## Nuclear pore complex protein Nup160 homolog (Nup160), Drosophila melanogaster

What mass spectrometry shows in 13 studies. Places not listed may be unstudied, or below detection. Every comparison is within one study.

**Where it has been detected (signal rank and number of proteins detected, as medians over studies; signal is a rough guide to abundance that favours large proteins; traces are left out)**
- S2R+ cells	#530 of 4200 (1 study)
- preblastoderm embryo extract	#790 of 2500 (1 study)
- embryo	#970 of 1600 (1 study)
- whole body	#1900 of 4900 (2 studies, 1800 to 1900)
- midgut	#1600 of 2400 (1 study)
- head	#2800 of 5800 (2 studies, 2600 to 3000)
- prepupa	#4000 of 6900 (1 study)

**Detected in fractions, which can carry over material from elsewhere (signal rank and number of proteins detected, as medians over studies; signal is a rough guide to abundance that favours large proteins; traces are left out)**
- embryo, nuclear matrix	#43 of 1300 (1 study)
- embryo, nucleus	#290 of 3600 (1 study)
- Kc167 cells, nucleus	#340 of 3600 (1 study)

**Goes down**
- indirect flight muscles of adult Drosophila melanogaster | salm knockdown vs wild type | 1.5-fold (n=2)

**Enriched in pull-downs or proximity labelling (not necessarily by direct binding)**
- anti-GFP pull-downs from ovaries of transgenic Drosophila melanogaster flies | Hrp48-GFP pull-down vs GFP alone | quantified only in Hrp48 (n=3)
- anti-GFP pull-downs from ovaries of transgenic Drosophila melanogaster flies | Nanos-GFP pull-down vs GFP alone | quantified only in Nanos (n=3)
- GFP-trap pull-downs from Drosophila S2R+ cells | Myc-GFP-Hakai long pull-down vs Myc-GFP alone | 2.4-fold (n=2)